Title: Bacillus subtilis ywnB Uncharacterized protein YwnB

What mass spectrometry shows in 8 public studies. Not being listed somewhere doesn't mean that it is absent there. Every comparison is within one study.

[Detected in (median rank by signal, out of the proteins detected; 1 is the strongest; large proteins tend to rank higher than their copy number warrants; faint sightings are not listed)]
* spores and germinating cells; rank 700 of 1500 (1 study)
* cultured cells; rank 1000 of 1700 (5 studies, 810 to 1200)
* pellicle biofilm; rank 1300 of 2500 (1 study)

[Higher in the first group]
* cytosolic proteins of Bacillus subtilis 168 trp+ grown in Belitsky minimal medium; 1 mM diamide for 1 h vs untreated control: 11× (n=3)